**Proteins bound to the phosphomimetic GATAD1 S102D variant in human HEK-293 cells**

Replacing serine 102 of GATAD1 with aspartate (S102D) places a negative charge at the site, an approach often used to mimic phosphorylation. However, aspartate generally does not reproduce phosphoserine-dependent 14-3-3 binding. BirA-FLAG-tagged GATAD1 S102D was induced with tetracycline in Flp-In T-REx HEK-293 cells and captured on anti-FLAG beads. The pull-downs are compared with anti-FLAG captures from non-induced cells.

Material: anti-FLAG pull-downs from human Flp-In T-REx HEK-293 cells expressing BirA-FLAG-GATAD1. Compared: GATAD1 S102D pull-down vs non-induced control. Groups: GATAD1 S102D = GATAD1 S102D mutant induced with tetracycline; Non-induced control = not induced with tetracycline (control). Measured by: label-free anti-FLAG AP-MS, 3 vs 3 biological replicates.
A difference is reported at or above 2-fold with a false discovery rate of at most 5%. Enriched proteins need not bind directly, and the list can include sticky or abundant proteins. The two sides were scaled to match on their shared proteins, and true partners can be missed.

Of 1808 proteins compared, 32 were enriched.

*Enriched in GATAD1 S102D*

| Gene name | Fold | Replicates agreeing |
| --- | --- | --- |
| GATAD1 | 19-fold | 3/3 |
| HAT1 | 8.1-fold | 3/3 |
| RBBP7 | 7.6-fold | 3/3 |
| SIN3B | 5.7-fold | 3/3 |
| PHF12 | 5.7-fold | 3/3 |
| AASDHPPT | 5.6-fold | 3/3 |
| NDUFAF4 | 3.9-fold | 2/2 |
| CDC5L | 3.8-fold | 3/3 |
| C1QBP | 3.7-fold | 3/3 |
| PREB | 3.6-fold | 3/3 |
| CSTB | 3.5-fold | 3/3 |
| MORF4L1 | 3.3-fold | 3/3 |
| RPL28 | 2.9-fold | 3/3 |
| GTF3C2 | 2.6-fold | 3/3 |
| RPL18A | 2.5-fold | 3/3 |
| YME1L1 | 2.4-fold | 3/3 |
| RPL34 | 2.4-fold | 3/3 |
| USP7 | 2.4-fold | 3/3 |
| MOGS | 2.4-fold | 3/3 |
| ZC3HAV1 | 2.3-fold | 3/3 |
| RPL14 | 2.3-fold | 3/3 |
| POLE | 2.3-fold | 2/2 |
| RPL30 | 2.2-fold | 3/3 |
| RPL10A | 2.2-fold | 3/3 |
| SIN3A | 2.2-fold | 3/3 |
| DNAJB12 | 2.2-fold | 2/2 |
| RPL4 | 2.1-fold | 3/3 |
| RPL15 | 2.1-fold | 3/3 |
| RPN1 | 2.1-fold | 3/3 |
| DNAJA1 | 2-fold | 3/3 |
| TIMM21 | 2-fold | 2/2 |
| EXD2 | 2-fold | 3/3 |

SIN3B, PHF12, MORF4L1 and SIN3A co-purify with this variant, which fits GATAD1 membership in SIN3-based chromatin complexes. HAT1 and RBBP7, a histone acetyltransferase and its histone-binding partner, are also among the top enriched proteins.